APOBR – Apolipoprotein B receptor, Homo sapiens [Q0VD83]

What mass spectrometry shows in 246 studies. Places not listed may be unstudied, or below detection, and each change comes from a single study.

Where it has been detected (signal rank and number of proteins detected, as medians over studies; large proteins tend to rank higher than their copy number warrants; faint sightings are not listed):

• monocytes	#160 of 3000 (3 studies, 79 to 430)
• neutrophils	#280 of 2900 (5 studies, 140 to 1300)
• blood neutrophils	#340 of 3500 (10 studies, middle half 280 to 550)
• monocyte-derived dendritic cells	#290 of 2100 (1 study)
• iPSC-derived macrophages	#520 of 4500 (4 studies, 380 to 910)
• microglia	#680 of 7200 (1 study)
• circulating osteoprogenitor cells	#430 of 2900 (1 study)
• colon goblet cells	#680 of 6800 (1 study)
• acute myeloid leukemia cells	#550 of 4300 (1 study)
• monocyte-derived macrophages	#540 of 3900 (10 studies, middle half 320 to 960)
• ML-2 cells	#700 of 5800 (1 study)
• spleen	#540 of 3200 (1 study)
• peripheral blood AML blasts	#720 of 5500 (1 study)
• SKM-1 cells	#760 of 6000 (1 study)
• colon	#660 of 4300 (8 studies, middle half 490 to 1100)
• bronchoalveolar lavage fluid	#580 of 3300 (2 studies, 340 to 810)
• mature monocyte-derived dendritic cells (Homo sapiens with human herpesvirus 2)	#630 of 3800 (1 study)
• peripheral blood mononuclear cells	#800 of 5900 (5 studies, 140 to 3100)
• OCI-AML2 cells	#760 of 5200 (2 studies, 660 to 870)
• peripheral blood leukemia cells	#810 of 5600 (3 studies, 710 to 840)
• low-density neutrophils	#630 of 3200 (1 study)
• leukocytes	#340 of 880 (1 study)
• Mono-Mac-6 cells	#940 of 6000 (1 study)
• bronchoalveolar lavage fluid (Homo sapiens with Severe acute respiratory syndrome coronavirus 2)	#330 of 720 (1 study)
• mature monocyte-derived dendritic cells (Homo sapiens with human herpesvirus 1)	#760 of 3800 (1 study)
• mature monocyte-derived dendritic cells	#760 of 3800 (1 study)
• surgical drain fluid	#520 of 1700 (1 study)
• monocyte-derived mature dendritic cells	#810 of 3900 (1 study)
• monocyte-derived mature dendritic cells (Homo sapiens with Human alphaherpesvirus 2)	#820 of 3900 (1 study)
• THP-1 macrophages (Homo sapiens with Vaccinia virus)	#1100 of 7200 (1 study)
• THP-1 macrophages	#830 of 4000 (10 studies, middle half 720 to 980)
• monocyte-derived mature dendritic cells (Homo sapiens with Human alphaherpesvirus 1)	#830 of 3900 (1 study)
• macrophages	#810 of 3600 (2 studies, 500 to 1100)
• TEX cells	#1100 of 6800 (1 study)
• intermediate monocytes	#880 of 4100 (1 study)
• colon mucosa	#840 of 3700 (4 studies, 550 to 1100)
• KBM-7 cells	#1200 of 7500 (1 study)
• skin-derived mast cells	#920 of 4100 (1 study)
• pleura	#1100 of 5500 (1 study)
• mammary xenograft tumor (Homo sapiens with Mus musculus)	#1300 of 8300 (1 study)
• iPSC-derived microglia	#1000 of 4800 (4 studies, 380 to 3200)
• THP-1 cells (Homo sapiens with Mycobacterium marinum)	#820 of 3100 (1 study)
• pelvis bone marrow	#1100 of 5500 (1 study)
• PL-21 cells	#1200 of 5700 (1 study)
• SET-2 cells	#1200 of 5900 (1 study)
• AML blasts	#1200 of 5800 (2 studies, 570 to 1800)
• uterine fluid	#780 of 2400 (1 study)
• NB4 cells	#1100 of 4900 (2 studies, 790 to 1500)
• KG-1 cells	#1300 of 6000 (1 study)
• tumor-associated macrophages	#1100 of 4700 (2 studies, 770 to 1400)
• PLB-985 cells	#1300 of 5900 (1 study)
• saliva	#550 of 1000 (1 study)
• ileal surface epithelium	#550 of 1100 (1 study)
• MM6 cells	#1300 of 5900 (1 study)
• sonicate fluid	#920 of 2700 (1 study)
• U1 cells (Homo sapiens with Human immunodeficiency virus 1)	#1400 of 6400 (1 study)
• U937 cells	#1300 of 5400 (6 studies, 850 to 3200)
• intestine	#890 of 2400 (2 studies, 470 to 1300)
• activated CD4+ T cells	#1100 of 3400 (1 study)
• THP-1 cells	#1200 of 4400 (19 studies, middle half 730 to 2000)
• OCI-AML3 cells	#1200 of 4300 (3 studies, 760 to 1300)
• leukemic stem/progenitor cells	#1700 of 7800 (1 study)
• MUTZ-3 cells	#1200 of 4200 (1 study)
• MOLM-13 cells	#1500 of 5800 (3 studies, 850 to 3200)
• ME-1 cells	#1500 of 5800 (1 study)
• memory T cells	#1500 of 5500 (1 study)
• UT-7 cells	#1500 of 5900 (1 study)
• CD34+ hematopoietic stem/progenitor cells	#1700 of 7000 (1 study)
• gingival crevicular fluid	#600 of 880 (1 study)
• mesenchymal stem cells	#1800 of 7500 (1 study)
• skull bone marrow	#1400 of 4300 (1 study)
• head and neck squamous cell carcinoma tumor	#2000 of 9200 (1 study)
• distal colon	#840 of 1600 (1 study)
• nasal secretions	#790 of 1400 (1 study)
• epithelium overlying fibroblastic foci	#1100 of 2500 (1 study)
• breast tumor	#1700 of 5800 (2 studies, 1400 to 1900)
• T cells	#1400 of 4200 (2 studies, 1100 to 1800)
• colorectal adenoma	#1600 of 5200 (2 studies, 1500 to 1700)
• lung	#1600 of 5300 (6 studies, 1200 to 3100)
• proximal colon	#890 of 1600 (1 study)
• skull	#1600 of 5100 (1 study)
• EOL-1 cells	#1700 of 5900 (1 study)
• metastatic tumor	#1000 of 2100 (1 study)
• HEL92.1.7 cells	#1700 of 5800 (1 study)
• mobilized peripheral blood CD34+ cells	#2300 of 8300 (1 study)
• lung tumor	#2100 of 6600 (3 studies, 1500 to 3300)
• skin mast cells	#1400 of 2900 (1 study)
• gingival crevicular fluid (Homo sapiens with microbial community)	#1300 of 2500 (1 study)
• THP-1 cells (Homo sapiens with Semliki Forest virus)	#1800 of 4900 (1 study)
• vertebra	#2000 of 5700 (1 study)
• oral squamous cell carcinoma	#1800 of 4600 (1 study)
• pancreatic tumor	#2400 of 8200 (2 studies, 2200 to 2700)
• adipose tissue mast cells	#1500 of 3000 (1 study)
• OCI-AML5 cells	#2100 of 5900 (1 study)
• bone marrow	#1700 of 3800 (2 studies, 740 to 2600)
• kidney	#1900 of 4600 (2 studies, 690 to 3000)
• CD8+ T cell clones	#1500 of 2800 (1 study)
• CD4+CCR6+ T cells	#2000 of 5000 (1 study)
• induced regulatory T cells	#1600 of 3500 (1 study)
• vertebra bone marrow	#2100 of 5400 (1 study)
• LOUCY cells	#1700 of 3600 (1 study)
• ileum	#1700 of 3500 (1 study)
• MEG-01 cells	#2500 of 7300 (2 studies, 670 to 4300)
• MOLT-16 cells	#1700 of 3400 (1 study)
• bone marrow plasma cells	#2300 of 5900 (1 study)
• bone marrow leukemic blasts	#1400 of 2200 (1 study)
• MV4-11 cells	#2400 of 6300 (6 studies, 1100 to 3200)
• peripheral blood leukocytes	#1900 of 4100 (1 study)
• monocytes (Homo sapiens with Zika virus)	#1600 of 2800 (1 study)
• transplanted colon organoids	#2200 of 4700 (1 study)
• SIG-M5 cells	#2400 of 5800 (1 study)
• umbilical cord blood	#1500 of 2200 (1 study)
• ascending colon	#1500 of 2300 (1 study)
• pelvis	#2400 of 5400 (1 study)
• bile duct	#2200 of 4600 (1 study)
• metastatic pancreatic ductal adenocarcinoma tumor	#2800 of 7000 (1 study)
• blood platelets	#2000 of 3700 (2 studies, 1400 to 2700)
• K562 cells	#2900 of 7100 (11 studies, middle half 2600 to 4400)
• urinary bladder	#2300 of 4600 (1 study)
• platelets	#2100 of 3500 (3 studies, 1600 to 2600)
• AML cells	#2800 of 6000 (3 studies, 850 to 3400)
• colorectal tumor	#2300 of 4000 (5 studies, 1800 to 3800)
• GP2d cells	#3000 of 6700 (1 study)
• regulatory T cells	#2100 of 3100 (1 study)
• liver metastasis	#3200 of 7000 (1 study)
• KG-1a cells	#2900 of 6000 (1 study)
• CD3+ T cells	#2100 of 3100 (1 study)
• tonsil	#2800 of 5000 (1 study)
• HL-60 cells	#3000 of 5600 (2 studies, 2700 to 3300)
• rectal cancer	#2500 of 4000 (1 study)
• CD4+ T cells	#3500 of 7700 (2 studies, 3000 to 4100)
• liver	#3200 of 6300 (2 studies, 2400 to 4100)
• ovarian tumor	#3400 of 6800 (2 studies, 3300 to 3500)
• LS180 cells	#4500 of 11000 (1 study)
• synovial membrane	#3600 of 7000 (1 study)
• carotid atherosclerotic plaque	#3000 of 4400 (1 study)
• CD8+ CAR-T cells	#3600 of 6400 (1 study)
• pancreatic neuroendocrine neoplasm	#3800 of 7000 (1 study)
• NALM-6 cells	#4200 of 8100 (1 study)
• HEL cells	#3500 of 5500 (1 study)
• jejunal mucosa	#3800 of 6400 (1 study)
• Ramos cells	#4000 of 6800 (1 study)
• colon organoids	#4200 of 7500 (1 study)
• SEM cells	#4700 of 8100 (1 study)
• tumor	#4200 of 6200 (1 study)
• melanoma	#4600 of 7300 (1 study)
• jejunal enterocytes	#4200 of 6200 (1 study)
• Jurkat cells	#4900 of 7700 (1 study)
• glioblastoma	#5200 of 8300 (2 studies, 4100 to 6400)

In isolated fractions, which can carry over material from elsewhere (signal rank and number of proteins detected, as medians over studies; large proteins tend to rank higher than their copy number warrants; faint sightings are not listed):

• THP-1 macrophages, lipid droplets	#30 of 1600 (1 study)
• wound fluid, peptide fraction (<30 kDa filtrate)	#130 of 840 (1 study)
• neutrophils, neutrophil extracellular traps	#140 of 640 (1 study)
• THP-1 macrophages, culture medium	#280 of 1200 (1 study)
• bronchoalveolar lavage fluid, depleted of abundant proteins	#360 of 1700 (1 study)
• neutrophils, cytosol	#420 of 1500 (1 study)
• K562 cells, lysosomes	#950 of 3700 (1 study)

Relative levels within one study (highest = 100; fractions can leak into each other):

• haematopoietic and lymphoid cancer cell lines 100, large intestine cancer cell lines 37, upper aerodigestive tract cancer cell lines 15, biliary tract cancer cell lines 13, down to thyroid cancer cells 7
• SUM149PT cells 100, T47D cells 75, HCC1419 cells 58, MDA-MB-157 cells 37, down to CAL-51 cells 26
• Kupffer cells 100
• OCI-AML2 cells 100, MM1 cells 89, ML-2 cells 86, OCI-AML3 cells 83, down to Kasumi-1 cells 2
• TALL-104 cells 100, MOLT-16 cells 55, KOPN-8 cells 40, Kasumi-10 cells 34, down to SUP-B15 cells 6
• NOMO-1 cells 100, K562 cells 51, MOLM-16 cells 7
• distal colon 100, proximal colon 83, terminal ileum 50

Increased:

• EBV infection (2 days) vs uninfected, in primary B cells isolated from human peripheral blood and cultured: 2.3× (n=3)
• EBV infection (4 days) vs uninfected, in primary B cells isolated from human peripheral blood and cultured: 3.6× (n=3)
• EBV infection (7 days) vs uninfected, in primary B cells isolated from human peripheral blood and cultured: 3.5× (n=3)
• EBV infection (14 days) vs uninfected, in primary B cells isolated from human peripheral blood and cultured: 2.2× (n=3)
• triple-negative breast tumor vs matched adjacent non-tumor tissue, in surgically resected breast tissue from patients with triple-negative breast cancer: 1.5× (n=9)
• differentiated cells vs stem cells, in differentiated epithelial cells of human colon organoids grown in vitro vs stem cells of human colon organoids grown in vitro: 2.8× (n=3)
• goblet cells vs stem cells, in goblet cells of human colon organoids grown in vitro vs stem cells of human colon organoids grown in vitro: 2× (n=3)
• 14 days on 2D polystyrene vs day 0, in CD34-positive hematopoietic stem cells from mobilized peripheral blood of healthy donors, expanded in vitro: 3.7× (n=4)
• 14 days on 3D PDMS scaffolds vs day 0, in CD34-positive hematopoietic stem cells from mobilized peripheral blood of healthy donors, expanded in vitro: 3.8× (n=4)
• venetoclax-azacitidine resistant subline vs parental, in human HL-60 acute myeloid leukemia cells: 1.7× (n=4)
• sodium butyrate (0.5 mM, 5 days) vs undifferentiated, in human HL-60 clone 15 cells: 1.7× (n=4)
• sodium butyrate plus IL-5 (5 days) vs undifferentiated, in human HL-60 clone 15 cells: 1.7× (n=4)
• PMA vs untreated, in SNORD98-inactivated cells, in human K562 cells with SNORD98 gene inactivated: 1.7× (n=4)
• PMA vs untreated, in SNORD91A-inactivated cells, in human K562 cells with SNORD91A gene inactivated: 2.5× (n=4)
• ATP6V1E1 knockdown vs non-targeting control, in lysosomes isolated by Lyso-IP from human K562 CRISPRi cells (total lysosomal extract): 1.6× (n=3)
• 0.5 µM azacytidine vs untreated, in human MOLM-13 acute myeloid leukemia cells: 1.5× (n=4)
• wild-type COX4I1 cDNA vs empty vector, in mitochondria isolated from COX4I1-knockout human MOLM-13 leukemia cells: 1.6× (n=3)
• 100 nM crenolanib vs DMSO control, in extracellular vesicles secreted by human MOLM-14 acute myeloid leukemia cells: 1.6× (n=3)
• 10 nM crenolanib plus 50 nM HPI-1 vs DMSO control, in extracellular vesicles secreted by human MOLM-14 acute myeloid leukemia cells: 1.4× (n=3)
• CTCF degradation by IAA (24 h) vs untreated, in human SEM B-cell acute lymphoblastic leukemia cells carrying an auxin-inducible degron on CTCF: 1.4× (n=3)
• CTCF degradation by IAA (48 h) vs untreated, in human SEM B-cell acute lymphoblastic leukemia cells carrying an auxin-inducible degron on CTCF: 2× (n=3)
• 2 days after wounding vs 1 day after wounding, in full-thickness skin biopsies from leg wounds of healthy older adults: 1.9× (n=14)
• 7 days after wounding vs 1 day after wounding, in full-thickness skin biopsies from leg wounds of healthy older adults: 1.4× (n=14)
• PMA-differentiated M0 macrophages vs undifferentiated THP-1 monocytes, in PMA-differentiated human THP-1 macrophages vs human THP-1 cells: 5.7× (n=3)
• BAP1 overexpression vs control, in trophoblast organoids derived from human trophoblast stem cells: 1.6× (n=3)
• prostratin vs untreated, in human U1 promonocytic cells latently infected with HIV-1: 2.1× (n=3)
• DON plus prostratin vs untreated, in human U1 promonocytic cells latently infected with HIV-1: 1.4× (n=3)

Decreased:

• ARDS vs healthy control, in sorted CD14++CD16- classical blood monocytes of adults: 1.7× (n=4)
• colon tumour vs non-tumour mucosa, in extracellular vesicles isolated from the interstitium of human colon tissue: 2.8× (n=10)
• primary colorectal cancer tumour vs normal colon tissue, in formalin-fixed paraffin-embedded tissue from colorectal cancer patients: 2× (n=16)
• inflamed Crohn's disease vs non-IBD control, in colon mucosa from surgical resections of humans: 2.8× (n=8)
• colorectal cancer vs adenoma, in colorectal carcinoma tissue vs colorectal adenoma tissue: 2.4× (n=30)
• colorectal adenocarcinoma vs matched benign colonic mucosa, in colorectal adenocarcinoma tissue of colorectal cancer patients vs colonic mucosa of colorectal cancer patients: 2.5× (n=15)
• imatinib-resistant ImR vs parental K562, both drug-free, in human K562 chronic myeloid leukemia cells and their imatinib-resistant derivative ImR: 2.2× (n=4)
• hepatocellular carcinoma vs intrahepatic cholangiocarcinoma on normal liver, in fresh-frozen tumour tissue from patients with liver or bile duct cancers: 4.7× (n=6)
• COX4I1 sgRNA vs control sgRNA, in mitochondria isolated from human MOLM-13 Cas9-expressing leukemia cells: 2× (n=3)
• M2c (M-CSF, then IL-10) vs M1 (GM-CSF, then LPS and IFN-γ), in primary human monocyte-derived macrophages differentiated in vitro from blood CD14+ monocytes: 3× (n=4)
• KANSL2 overexpression vs empty-vector control, in human NCI-H929 multiple myeloma cells: 1.5× (n=4)
• periprosthetic joint infection vs non-infectious arthroplasty failure, in sonicate fluid from arthroplasty components removed at revision surgery from people: 4.2× (n=24)
• chronic vs acute stimulation at day 8, in in vitro stimulated primary human T cells: 3.1× (n=3)
• 20 nm ammonium gold nanoparticles (15 µg/mL, 24 h) vs untreated, in undifferentiated human THP-1 monocytic cells: 1.6× (n=3)
• MVA infection (12 h) vs mock-infected (12 h), in PMA-differentiated human THP-1 macrophages: 1.3× (n=2)
• MVA infection with cytosine arabinoside (12 h) vs mock-infected (12 h), in PMA-differentiated human THP-1 macrophages: 1.3× (n=2)

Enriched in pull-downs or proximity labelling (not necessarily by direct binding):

• nanoparticle set B enrichment vs no nanoparticles, in human cerebrospinal fluid peptides in the flow-through of mixed-mode anion exchange glycopeptide enrichment: quantified only in Nanoparticle B (n=2)
• IRE1α-TurboID vs V5-TurboID control, both with DMSO, in streptavidin pull-downs of biotinylated proteins from human HMC-1.2 mast cell leukemia cells expressing IRE1α-TurboID vs streptavidin pull-downs of biotinylated proteins from human HMC-1.2 mast cell leukemia cells expressing V5-TurboID: 6.9× (n=3)
• IRE1α-TurboID vs V5-TurboID control, both with tunicamycin, in streptavidin pull-downs of biotinylated proteins from human HMC-1.2 mast cell leukemia cells expressing IRE1α-TurboID vs streptavidin pull-downs of biotinylated proteins from human HMC-1.2 mast cell leukemia cells expressing V5-TurboID: 4.6× (n=3)
• IRE1β-TurboID vs V5-TurboID control, both with DMSO, in streptavidin pull-downs of biotinylated proteins from human HMC-1.2 mast cell leukemia cells expressing IRE1β-TurboID vs streptavidin pull-downs of biotinylated proteins from human HMC-1.2 mast cell leukemia cells expressing V5-TurboID: 4.2× (n=3)
• IRE1β-TurboID vs V5-TurboID control, both with tunicamycin, in streptavidin pull-downs of biotinylated proteins from human HMC-1.2 mast cell leukemia cells expressing IRE1β-TurboID vs streptavidin pull-downs of biotinylated proteins from human HMC-1.2 mast cell leukemia cells expressing V5-TurboID: 2.5× (n=3)
• BirA-KINDLIN3 vs wild type, both with biotin, in streptavidin pull-downs from human NB4 promyelocytic leukemia cells differentiated with ATRA for 7 days: 38× (n=3)

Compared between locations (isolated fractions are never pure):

• immune-enriched vs tumor-enriched cellular neighborhood, in archival FFPE triple-negative breast cancer tissue, laser-microdissected cellular neighborhoods: quantified only in immune-enriched (n=4)
• membrane/organelle fraction vs cytosol, resting cells, in Homo sapiens CD4+ T cells: 3.2× higher (n=3)
• fibroblastic foci vs IPF alveoli, in laser-capture microdissected formalin-fixed lung tissue from humans: 4× lower (n=12)
• low-density vs normal-density neutrophils, both from G-CSF-treated donors, in Homo sapiens: 2.3× lower (n=6)
• low-density vs normal-density neutrophils, both after surgery, in Homo sapiens: 4.4× lower (n=4)
• monocytes vs CD8+ T cells, in Homo sapiens: 9.2× higher (n=4)

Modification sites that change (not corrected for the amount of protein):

• S111 phosphorylation (A0A4V7I447): SCF (8 min) vs untreated, in human skin-derived mast cells cultured from skin: quantified only in SCF 8 min (n=3)
• S111 phosphorylation (A0A4V7I447): SCF (8 min) vs untreated, in human skin-derived mast cells cultured from foreskin tissue: quantified only in SCF 8 min (n=3)
• S118 phosphorylation (Q0VD83): lipid-tethered Siglec-9 glycopolypeptide vs vehicle, both with LPS for 5 min, in CMAS knockout THP-1 macrophages stimulated with LPS: 3.7× higher (n=3)
• S422 phosphorylation (Q0VD83): M2a (M-CSF, then IL-4 and IL-13) vs M1 (GM-CSF, then LPS and IFN-γ), in primary human monocyte-derived macrophages differentiated in vitro from blood CD14+ monocytes: 4.2× lower (n=4)
• S939 phosphorylation (Q0VD83): M2a (M-CSF, then IL-4 and IL-13) vs M1 (GM-CSF, then LPS and IFN-γ), in primary human monocyte-derived macrophages differentiated in vitro from blood CD14+ monocytes: 7.7× lower (n=4)
• S939 phosphorylation (Q0VD83): lipid-tethered Siglec-9 glycopolypeptide vs vehicle, both with LPS for 5 min, in CMAS knockout THP-1 macrophages stimulated with LPS: 2× higher (n=3)
• S973 phosphorylation (A0A4V7I447): SCF (8 min) vs untreated, in human skin-derived mast cells cultured from skin: 3.2× higher (n=3)
• S973 phosphorylation (A0A4V7I447): SCF (30 min) vs untreated, in human skin-derived mast cells cultured from skin: 6.4× higher (n=3)
• S973 phosphorylation (A0A4V7I447): SCF (8 min) vs untreated, in human skin-derived mast cells cultured from foreskin tissue: 3.2× higher (n=3)
• S973 phosphorylation (A0A4V7I447): SCF (30 min) vs untreated, in human skin-derived mast cells cultured from foreskin tissue: 6.4× higher (n=3)
• T563 phosphorylation (A0A4V7I447): SCF (8 min) vs untreated, in human skin-derived mast cells cultured from skin: 2.2× lower (n=3)
• T563 phosphorylation (A0A4V7I447): SCF (30 min) vs untreated, in human skin-derived mast cells cultured from skin: 1.7× lower (n=3)
• T563 phosphorylation (A0A4V7I447): SCF (8 min) vs untreated, in human skin-derived mast cells cultured from foreskin tissue: 2.2× lower (n=3)
• T563 phosphorylation (A0A4V7I447): SCF (30 min) vs untreated, in human skin-derived mast cells cultured from foreskin tissue: 1.7× lower (n=3)
• T572 phosphorylation (Q0VD83): 10% serum (10 min) vs untreated, in human BT-474 cells: 7.6× higher (n=4)